Plasmodium falciparum Inactive adenylate kinase (AKLP2)

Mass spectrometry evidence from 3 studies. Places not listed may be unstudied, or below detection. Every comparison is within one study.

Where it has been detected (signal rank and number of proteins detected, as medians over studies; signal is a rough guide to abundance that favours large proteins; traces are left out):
  ookinetes	#730 of 1400 (1 study)
  stage V gametocytes	#1200 of 2300 (1 study)
  cultured cells	#2300 of 4200 (1 study)

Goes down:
  GID2 knockout vs wild type, in Plasmodium falciparum parasites in cultured human red blood cells, whole cell lysate: 4.9-fold (n=5)
  DPL deletion vs wild type, day 6, in Plasmodium falciparum IGP2 gametocytes in cultured human red blood cells: 3-fold (n=4)
  DPL deletion vs wild type, day 9, in Plasmodium falciparum IGP2 gametocytes in cultured human red blood cells: 4-fold (n=4)
  DPL deletion vs wild type, day 12, in Plasmodium falciparum IGP2 gametocytes in cultured human red blood cells: 4-fold (n=4)